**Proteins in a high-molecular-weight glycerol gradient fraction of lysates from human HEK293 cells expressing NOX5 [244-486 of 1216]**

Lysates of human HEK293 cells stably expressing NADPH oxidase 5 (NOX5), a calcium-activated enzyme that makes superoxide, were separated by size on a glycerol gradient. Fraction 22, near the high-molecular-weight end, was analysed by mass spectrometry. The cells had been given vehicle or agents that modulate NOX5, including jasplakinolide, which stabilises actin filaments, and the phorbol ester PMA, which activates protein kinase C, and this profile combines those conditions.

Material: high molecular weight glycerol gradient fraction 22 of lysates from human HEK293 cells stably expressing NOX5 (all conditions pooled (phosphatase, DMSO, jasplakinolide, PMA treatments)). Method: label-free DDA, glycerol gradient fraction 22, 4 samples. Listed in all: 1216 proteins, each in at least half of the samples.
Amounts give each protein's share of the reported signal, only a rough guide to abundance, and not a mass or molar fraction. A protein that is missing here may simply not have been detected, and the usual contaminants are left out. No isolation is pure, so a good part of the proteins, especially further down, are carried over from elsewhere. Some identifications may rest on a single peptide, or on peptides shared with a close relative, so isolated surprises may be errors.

244. RPS15 – Small ribosomal subunit protein uS19 [P62841]	570 ppm
245. SSR1 – Translocon-associated protein subunit alpha [P43307]	570 ppm
246. RPL19 – Large ribosomal subunit protein eL19 [P84098]	570 ppm
247. IPO4 – Importin-4 [Q8TEX9]	560 ppm
248. RAB11A – Ras-related protein Rab-11A [P62491]	550 ppm
249. RPL27A – Large ribosomal subunit protein uL15 [P46776]	540 ppm
250. C1QBP – Complement component 1 Q subcomponent-binding protein, mitochondrial [Q07021]	540 ppm
251. VAPA – Vesicle-associated membrane protein-associated protein A [Q9P0L0]	540 ppm
252. ERMP1 – Endoplasmic reticulum metallopeptidase 1 [Q7Z2K6]	540 ppm
253. PGD – 6-phosphogluconate dehydrogenase, decarboxylating [P52209]	540 ppm
254. RUVBL2 – RuvB-like 2 [Q9Y230]	540 ppm
255. RPL29 – Large ribosomal subunit protein eL29 [P47914]	530 ppm
256. HNRNPUL1 – Heterogeneous nuclear ribonucleoprotein U-like protein 1 [Q9BUJ2]	530 ppm
257. HDLBP – Vigilin [Q00341]	530 ppm
258. MYL12B – Myosin regulatory light chain 12B [O14950]	520 ppm
259. RPL12 – Large ribosomal subunit protein uL11 [P30050]	520 ppm
260. ABCE1 – ATP-binding cassette sub-family E member 1 [P61221]	510 ppm
261. SUMO2 – Small ubiquitin-related modifier 2 [P61956]	510 ppm
262. ACTR1A – Alpha-centractin [P61163]	510 ppm
263. RAB10 – Ras-related protein Rab-10 [P61026]	510 ppm
264. RPL13A – Large ribosomal subunit protein uL13 [P40429]	500 ppm
265. MRPS35 – Small ribosomal subunit protein mS35 [P82673]	500 ppm
266. RPS7 – Small ribosomal subunit protein eS7 [P62081]	500 ppm
267. RPS11 – Small ribosomal subunit protein uS17 [P62280]	500 ppm
268. EIF3H – Eukaryotic translation initiation factor 3 subunit H [O15372]	500 ppm
269. ALDOC – Fructose-bisphosphate aldolase C [P09972]	490 ppm
270. UQCRC2 – Cytochrome b-c1 complex subunit 2, mitochondrial [P22695]	490 ppm
271. RPS15A – Small ribosomal subunit protein uS8 [P62244]	480 ppm
272. RPS27 – Small ribosomal subunit protein eS27 [P42677]	480 ppm
273. EWSR1 – RNA-binding protein EWS [Q01844]	470 ppm
274. EIF3K – Eukaryotic translation initiation factor 3 subunit K [Q9UBQ5]	470 ppm
275. RPL13 – Large ribosomal subunit protein eL13 [P26373]	470 ppm
276. PSMG2 – Proteasome assembly chaperone 2 [Q969U7]	460 ppm
277. DNAJB1 – DnaJ homolog subfamily B member 1 [P25685]	440 ppm
278. SLC1A5 – Neutral amino acid transporter B(0) [Q15758]	440 ppm
279. CAPRIN1 – Caprin-1 [Q14444]	430 ppm
280. RPS6 – Small ribosomal subunit protein eS6 [P62753]	420 ppm
281. STT3A – Dolichyl-diphosphooligosaccharide--protein glycosyltransferase subunit STT3A [P46977]	420 ppm
282. TUBB6 – Tubulin beta-6 chain [Q9BUF5]	420 ppm
283. TXNDC9 – Thioredoxin domain-containing protein 9 [O14530]	420 ppm
284. CPNE3 – Copine-3 [O75131]	420 ppm
285. RPL10A – Large ribosomal subunit protein uL1 [P62906]	420 ppm
286. RAN – GTP-binding nuclear protein Ran [P62826]	420 ppm
287. DLAT – Dihydrolipoyllysine-residue acetyltransferase component of pyruvate dehydrogenase complex, mitochondrial [P10515]	420 ppm
288. CYB5R3 – NADH-cytochrome b5 reductase 3 [P00387]	410 ppm
289. SDHB – Succinate dehydrogenase [ubiquinone] iron-sulfur subunit, mitochondrial [P21912]	410 ppm
290. PSME2 – Proteasome activator complex subunit 2 [Q9UL46]	410 ppm
291. GSN – Gelsolin [P06396]	410 ppm
292. RUVBL1 – RuvB-like 1 [Q9Y265]	400 ppm
293. ACTA2 – Actin, aortic smooth muscle [P62736]	400 ppm
294. SET – Protein SET [Q01105]	400 ppm
295. DCTN1 – Dynactin subunit 1 [Q14203]	400 ppm
296. ACLY – ATP-citrate synthase [P53396]	400 ppm
297. MRPS31 – Small ribosomal subunit protein mS31 [Q92665]	400 ppm
298. VDAC2 – Non-selective voltage-gated ion channel VDAC2 [P45880]	390 ppm
299. PRPF8 – Pre-mRNA-processing-splicing factor 8 [Q6P2Q9]	390 ppm
300. STUB1 – E3 ubiquitin-protein ligase CHIP [Q9UNE7]	390 ppm
301. MRPS27 – Small ribosomal subunit protein mS27 [Q92552]	390 ppm
302. RPLP0 – Large ribosomal subunit protein uL10 [P05388]	390 ppm
303. EFTUD2 – 116 kDa U5 small nuclear ribonucleoprotein component [Q15029]	390 ppm
304. SDHA – Succinate dehydrogenase [ubiquinone] flavoprotein subunit, mitochondrial [P31040]	390 ppm
305. UBR4 – E3 ubiquitin-protein ligase UBR4 [Q5T4S7]	390 ppm
306. P4HB – Protein disulfide-isomerase [P07237]	390 ppm
307. RPL38 – Large ribosomal subunit protein eL38 [P63173]	380 ppm
308. SF3B3 – Splicing factor 3B subunit 3 [Q15393]	380 ppm
309. LMAN1 – Protein ERGIC-53 [P49257]	370 ppm
310. EIF1AX – Eukaryotic translation initiation factor 1A, X-chromosomal [P47813]	370 ppm
311. APMAP – Adipocyte plasma membrane-associated protein [Q9HDC9]	370 ppm
312. RPL23 – Large ribosomal subunit protein uL14 [P62829]	370 ppm
313. CYCS – Cytochrome c [P99999]	370 ppm
314. YWHAE – 14-3-3 protein epsilon [P62258]	370 ppm
315. SNRPB2 – U2 small nuclear ribonucleoprotein B'' [P08579]	370 ppm
316. EIF3M – Eukaryotic translation initiation factor 3 subunit M [Q7L2H7]	360 ppm
317. ZMPSTE24 – CAAX prenyl protease 1 homolog [O75844]	360 ppm
318. RPS13 – Small ribosomal subunit protein uS15 [P62277]	360 ppm
319. GALNT2 – Polypeptide N-acetylgalactosaminyltransferase 2 [Q10471]	360 ppm
320. HNRNPDL – Heterogeneous nuclear ribonucleoprotein D-like [O14979]	360 ppm
321. TKT – Transketolase [P29401]	360 ppm
322. MRPS22 – Small ribosomal subunit protein mS22 [P82650]	360 ppm
323. ITGB1 – Integrin beta-1 [P05556]	350 ppm
324. RPL35 – Large ribosomal subunit protein uL29 [P42766]	350 ppm
325. RPL14 – Large ribosomal subunit protein eL14 [P50914]	350 ppm
326. RPL18 – Large ribosomal subunit protein eL18 [Q07020]	350 ppm
327. RPL15 – Large ribosomal subunit protein eL15 [P61313]	350 ppm
328. RPS26 – Small ribosomal subunit protein eS26 [P62854]	350 ppm
329. EIF4A1 – Eukaryotic initiation factor 4A-I [P60842]	350 ppm
330. LARP1 – La-related protein 1 [Q6PKG0]	350 ppm
331. FKBP3 – Peptidyl-prolyl cis-trans isomerase FKBP3 [Q00688]	350 ppm
332. GOLM1 – Golgi membrane protein 1 [Q8NBJ4]	340 ppm
333. CS – Citrate synthase, mitochondrial [O75390]	340 ppm
334. COPB1 – Coatomer subunit beta [P53618]	340 ppm
335. RPL17 – Large ribosomal subunit protein uL22 [P18621]	340 ppm
336. NACA – Nascent polypeptide-associated complex subunit alpha [Q13765]	330 ppm
337. PSME3 – Proteasome activator complex subunit 3 [P61289]	330 ppm
338. FAM120A – Constitutive coactivator of PPAR-gamma-like protein 1 [Q9NZB2]	330 ppm
339. PDCL3 – Phosducin-like protein 3 [Q9H2J4]	330 ppm
340. ENAH – Protein enabled homolog [Q8N8S7]	330 ppm
341. LETM1 – Mitochondrial proton/calcium exchanger protein [O95202]	330 ppm
342. MRPS7 – Small ribosomal subunit protein uS7m [Q9Y2R9]	330 ppm
343. BASP1 – Brain acid soluble protein 1 [P80723]	330 ppm
344. HSD17B10 – 3-hydroxyacyl-CoA dehydrogenase type-2 [Q99714]	330 ppm
345. EMC1 – ER membrane protein complex subunit 1 [Q8N766]	330 ppm
346. NDUFS3 – NADH dehydrogenase [ubiquinone] iron-sulfur protein 3, mitochondrial [O75489]	330 ppm
347. MRPS2 – Small ribosomal subunit protein uS2m [Q9Y399]	320 ppm
348. FAM3C – Protein FAM3C [Q92520]	320 ppm
349. EIF4G1 – Eukaryotic translation initiation factor 4 gamma 1 [Q04637]	320 ppm
350. ECPAS – Proteasome adapter and scaffold protein ECM29 [Q5VYK3]	320 ppm
351. SRPRB – Signal recognition particle receptor subunit beta [Q9Y5M8]	320 ppm
352. DDX6 – Probable ATP-dependent RNA helicase DDX6 [P26196]	320 ppm
353. TM9SF3 – Transmembrane 9 superfamily member 3 [Q9HD45]	310 ppm
354. LGALS3BP – Galectin-3-binding protein [Q08380]	310 ppm
355. ME2 – NAD-dependent malic enzyme, mitochondrial [P23368]	310 ppm
356. SSR4 – Translocon-associated protein subunit delta [P51571]	310 ppm
357. KRT19 – Keratin, type I cytoskeletal 19 [P08727]	310 ppm
358. H4C1 – Histone H4 [P62805]	300 ppm
359. TUFM – Elongation factor Tu, mitochondrial [P49411]	300 ppm
360. CKB – Creatine kinase B-type [P12277]	290 ppm
361. TPI1 – Triosephosphate isomerase [P60174]	290 ppm
362. STX7 – Syntaxin-7 [O15400]	290 ppm
363. RPL30 – Large ribosomal subunit protein eL30 [P62888]	290 ppm
364. SARS2 – Serine--tRNA ligase, mitochondrial [Q9NP81]	280 ppm
365. HNRNPA0 – Heterogeneous nuclear ribonucleoprotein A0 [Q13151]	280 ppm
366. UBE2I – SUMO-conjugating enzyme UBC9 [P63279]	280 ppm
367. RAB5C – Ras-related protein Rab-5C [P51148]	280 ppm
368. OAT – Ornithine aminotransferase, mitochondrial [P04181]	280 ppm
369. DSP – Desmoplakin [P15924]	280 ppm
370. STRAP – Serine-threonine kinase receptor-associated protein [Q9Y3F4]	280 ppm
371. PHB2 – Prohibitin-2 [Q99623]	280 ppm
372. ACAT1 – Acetyl-CoA acetyltransferase, mitochondrial [P24752]	280 ppm
373. HM13 – Signal peptide peptidase [Q8TCT9]	280 ppm
374. HADH – Hydroxyacyl-coenzyme A dehydrogenase, mitochondrial [Q16836]	270 ppm
375. HSPA9 – Stress-70 protein, mitochondrial [P38646]	270 ppm
376. MAP4 – Microtubule-associated protein 4 [P27816]	270 ppm
377. MLEC – Malectin [Q14165]	270 ppm
378. RDX – Radixin [P35241]	270 ppm
379. SNRPD2 – Small nuclear ribonucleoprotein Sm D2 [P62316]	270 ppm
380. RANGAP1 – Ran GTPase-activating protein 1 [P46060]	270 ppm
381. RPS24 – Small ribosomal subunit protein eS24 [P62847]	270 ppm
382. PSME4 – Proteasome activator complex subunit 4 [Q14997]	260 ppm
383. ATP5MK – ATP synthase F(0) complex subunit k, mitochondrial [Q96IX5]	260 ppm
384. MRPS28 – Small ribosomal subunit protein bS1m [Q9Y2Q9]	260 ppm
385. UPF1 – Regulator of nonsense transcripts 1 [Q92900]	260 ppm
386. SRP14 – Signal recognition particle 14 kDa protein [P37108]	260 ppm
387. TMEM43 – Transmembrane protein 43 [Q9BTV4]	260 ppm
388. PYM1 – Partner of Y14 and mago [Q9BRP8]	260 ppm
389. TMEM33 – Transmembrane protein 33 [P57088]	260 ppm
390. LAMP1 – Lysosome-associated membrane glycoprotein 1 [P11279]	250 ppm
391. MRPL49 – Large ribosomal subunit protein mL49 [Q13405]	250 ppm
392. DCTN3 – Dynactin subunit 3 [O75935]	250 ppm
393. MRPS26 – Small ribosomal subunit protein mS26 [Q9BYN8]	250 ppm
394. SRP9 – Signal recognition particle 9 kDa protein [P49458]	250 ppm
395. RPL27 – Large ribosomal subunit protein eL27 [P61353]	250 ppm
396. GCN1 – Stalled ribosome sensor GCN1 [Q92616]	250 ppm
397. SFXN1 – Sideroflexin-1 [Q9H9B4]	250 ppm
398. TMED5 – Transmembrane emp24 domain-containing protein 5 [Q9Y3A6]	240 ppm
399. CYB5B – Cytochrome b5 type B [O43169]	240 ppm
400. SPCS3 – Signal peptidase complex subunit 3 [P61009]	240 ppm
401. RPL36 – Large ribosomal subunit protein eL36 [Q9Y3U8]	240 ppm
402. RPL9 – Large ribosomal subunit protein uL6 [P32969]	240 ppm
403. HNRNPH1 – Heterogeneous nuclear ribonucleoprotein H [P31943]	240 ppm
404. DDX3X – ATP-dependent RNA helicase DDX3X [O00571]	240 ppm
405. ABCD3 – ATP-binding cassette sub-family D member 3 [P28288]	240 ppm
406. SLC16A1 – Monocarboxylate transporter 1 [P53985]	240 ppm
407. RPS23 – Small ribosomal subunit protein uS12 [P62266]	240 ppm
408. MCM3 – DNA replication licensing factor MCM3 [P25205]	240 ppm
409. BUB3 – Mitotic checkpoint protein BUB3 [O43684]	240 ppm
410. WDR77 – Methylosome protein WDR77 [Q9BQA1]	240 ppm
411. CSDE1 – Cold shock domain-containing protein E1 [O75534]	230 ppm
412. PTCD3 – Small ribosomal subunit protein mS39 [Q96EY7]	230 ppm
413. COX7A2 – Cytochrome c oxidase subunit 7A2, mitochondrial [P14406]	230 ppm
414. GID8 – Glucose-induced degradation protein 8 homolog [Q9NWU2]	230 ppm
415. ACAA2 – 3-ketoacyl-CoA thiolase, mitochondrial [P42765]	230 ppm
416. NCSTN – Nicastrin [Q92542]	230 ppm
417. SNRPA1 – U2 small nuclear ribonucleoprotein A' [P09661]	230 ppm
418. IGF2BP3 – Insulin-like growth factor 2 mRNA-binding protein 3 [O00425]	230 ppm
419. SUB1 – Activated RNA polymerase II transcriptional coactivator p15 [P53999]	230 ppm
420. TMED3 – Transmembrane emp24 domain-containing protein 3 [Q9Y3Q3]	220 ppm
421. CHP1 – Calcineurin B homologous protein 1 [Q99653]	220 ppm
422. PYGL – Glycogen phosphorylase, liver form [P06737]	220 ppm
423. VAMP3 – Vesicle-associated membrane protein 3 [Q15836]	220 ppm
424. MRPL12 – Large ribosomal subunit protein bL12m [P52815]	220 ppm
425. PRPS1 – Ribose-phosphate pyrophosphokinase 1 [P60891]	220 ppm
426. SLC12A2 – Solute carrier family 12 member 2 [P55011]	220 ppm
427. EMC2 – ER membrane protein complex subunit 2 [Q15006]	220 ppm
428. EIF2S3 – Eukaryotic translation initiation factor 2 subunit 3 [P41091]	220 ppm
429. ACSL3 – Fatty acid CoA ligase Acsl3 [O95573]	220 ppm
430. ALDH3A2 – Aldehyde dehydrogenase family 3 member A2 [P51648]	210 ppm
431. ATP1B1 – Sodium/potassium-transporting ATPase subunit beta-1 [P05026]	210 ppm
432. RTCB – RNA-splicing ligase RtcB homolog [Q9Y3I0]	210 ppm
433. PLP2 – Proteolipid protein 2 [Q04941]	210 ppm
434. MSN – Moesin [P26038]	210 ppm
435. SEC11A – Signal peptidase complex catalytic subunit SEC11A [P67812]	210 ppm
436. KHDRBS1 – KH domain-containing, RNA-binding, signal transduction-associated protein 1 [Q07666]	210 ppm
437. SEC62 – Translocation protein SEC62 [Q99442]	210 ppm
438. EPPK1 – Epiplakin [P58107]	210 ppm
439. PRDX6 – Peroxiredoxin-6 [P30041]	210 ppm
440. DDX17 – Probable ATP-dependent RNA helicase DDX17 [Q92841]	210 ppm
441. RPL18A – Large ribosomal subunit protein eL20 [Q02543]	200 ppm
442. RANBP1 – Ran-specific GTPase-activating protein [P43487]	200 ppm
443. TIMM50 – Mitochondrial import inner membrane translocase subunit TIM50 [Q3ZCQ8]	200 ppm
444. ANXA6 – Annexin A6 [P08133]	200 ppm
445. MYCBP – c-Myc-binding protein [Q99417]	200 ppm
446. SCAMP3 – Secretory carrier-associated membrane protein 3 [O14828]	200 ppm
447. NOMO2 – BOS complex subunit NOMO2 [Q5JPE7]	200 ppm
448. TMX1 – Thioredoxin-related transmembrane protein 1 [Q9H3N1]	200 ppm
449. IGBP1 – Immunoglobulin-binding protein 1 [P78318]	200 ppm
450. SGTA – Small glutamine-rich tetratricopeptide repeat-containing protein alpha [O43765]	200 ppm
451. RTRAF – RNA transcription, translation and transport factor protein [Q9Y224]	200 ppm
452. RBMX – RNA-binding motif protein, X chromosome [P38159]	200 ppm
453. AP3B1 – AP-3 complex subunit beta-1 [O00203]	200 ppm
454. COPE – Coatomer subunit epsilon [O14579]	190 ppm
455. SNRPD3 – Small nuclear ribonucleoprotein Sm D3 [P62318]	190 ppm
456. GANAB – Neutral alpha-glucosidase AB [Q14697]	190 ppm
457. CAPZA1 – F-actin-capping protein subunit alpha-1 [P52907]	190 ppm
458. IMPDH2 – Inosine-5'-monophosphate dehydrogenase 2 [P12268]	190 ppm
459. GLUD1 – Glutamate dehydrogenase 1, mitochondrial [P00367]	190 ppm
460. DARS2 – Aspartate--tRNA ligase, mitochondrial [Q6PI48]	190 ppm
461. LDHA – L-lactate dehydrogenase A chain [P00338]	190 ppm
462. HMGB2 – High mobility group protein B2 [P26583]	190 ppm
463. SERPINH1 – Serpin H1 [P50454]	180 ppm
464. TIMM13 – Mitochondrial import inner membrane translocase subunit Tim13 [Q9Y5L4]	180 ppm
465. COPG1 – Coatomer subunit gamma-1 [Q9Y678]	180 ppm
466. CCDC47 – PAT complex subunit CCDC47 [Q96A33]	180 ppm
467. YTHDF3 – YTH domain-containing family protein 3 [Q7Z739]	180 ppm
468. PRMT5 – Protein arginine N-methyltransferase 5 [O14744]	180 ppm
469. GOLIM4 – Golgi integral membrane protein 4 [O00461]	180 ppm
470. CIRBP – Cold-inducible RNA-binding protein [Q14011]	180 ppm
471. CFL1 – Cofilin-1 [P23528]	180 ppm
472. RAB21 – Ras-related protein Rab-21 [Q9UL25]	180 ppm
473. NPM1 – Nucleophosmin [P06748]	180 ppm
474. ATP6V0D1 – V-type proton ATPase subunit d 1 [P61421]	180 ppm
475. PRDX2 – Peroxiredoxin-2 [P32119]	180 ppm
476. MRPS17 – Small ribosomal subunit protein uS17m [Q9Y2R5]	180 ppm
477. MRPS10 – Small ribosomal subunit protein uS10m [P82664]	180 ppm
478. PRDX4 – Peroxiredoxin-4 [Q13162]	180 ppm
479. ELOB – Elongin-B [Q15370]	180 ppm
480. XPO1 – Exportin-1 [O14980]	180 ppm
481. RPL32 – Large ribosomal subunit protein eL32 [P62910]	170 ppm
482. NME2 – Nucleoside diphosphate kinase B [P22392]	170 ppm
483. NUP214 – Nuclear pore complex protein Nup214 [P35658]	170 ppm
484. GRWD1 – Glutamate-rich WD repeat-containing protein 1 [Q9BQ67]	170 ppm
485. EMC7 – Endoplasmic reticulum membrane protein complex subunit 7 [Q9NPA0]	170 ppm
486. RANBP9 – Ran-binding protein 9 [Q96S59]	170 ppm